## GstD4 (Glutathione S-transferase D4), Drosophila melanogaster

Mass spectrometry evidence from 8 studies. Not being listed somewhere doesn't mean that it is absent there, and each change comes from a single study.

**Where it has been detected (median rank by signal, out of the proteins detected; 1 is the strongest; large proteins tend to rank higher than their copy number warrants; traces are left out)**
- testis  no. 770 of 5700 (1 study)
- midgut  no. 580 of 1900 (2 studies, 420 to 750)
- head  no. 1300 of 5300 (1 study)
- larva  no. 1200 of 5100 (2 studies, 1200 to 1300)
- prepupa  no. 1700 of 6900 (1 study)

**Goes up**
- P. entomophila infection (16 h) vs uninfected [dissected guts of adult male Drosophila melanogaster]: 1.5× (n=5)
- P. entomophila infection (16 h) vs uninfected [dissected guts of adult female Drosophila melanogaster]: 5.5× (n=5)
- Lsp2 knockdown vs control [Drosophila melanogaster prepupae]: 1.7× (n=6)

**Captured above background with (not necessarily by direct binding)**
- Golgi Mgat2-TurboID vs cytosolic V5-TurboID labeling [NeutrAvidin pull-downs of biotinylated proteins from fat body of Drosophila melanogaster larvae 6 h after wing imaginal disc ablation]: 3.9× (n=3)
- ER BirA*G3-ER vs cytosolic V5-TurboID labeling [NeutrAvidin pull-downs of biotinylated proteins from fat body of Drosophila melanogaster larvae 6 h after wing imaginal disc ablation]: 4.4× (n=3)
- Golgi Mgat2-TurboID vs cytosolic V5-TurboID labeling [NeutrAvidin pull-downs of biotinylated proteins from fat body of Drosophila melanogaster larvae 0 h after wing imaginal disc ablation]: 4.6× (n=3)
- ER BirA*G3-ER vs cytosolic V5-TurboID labeling [NeutrAvidin pull-downs of biotinylated proteins from fat body of Drosophila melanogaster larvae 0 h after wing imaginal disc ablation]: 6.6× (n=3)